**PC 15:1_20:4**

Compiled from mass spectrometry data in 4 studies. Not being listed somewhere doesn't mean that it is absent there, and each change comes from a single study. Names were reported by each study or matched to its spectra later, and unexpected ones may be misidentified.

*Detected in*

* gastroesophageal junction (Mus musculus)  1 study
* adipose tissue (Mus musculus)  1 study
* mPDAC1 cells (Mus musculus)  1 study
* pancreatic cancer cells (Mus musculus)  1 study
* blood plasma (Rattus norvegicus)  1 study

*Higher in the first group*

* KrasG12D; Trp53-null mouse pancreatic ductal adenocarcinoma cells (mPDAC1) cultured in RPMI-1640 | lipid-depleted vs lipid-replete serum, in RPMI | 1.8× (n=3)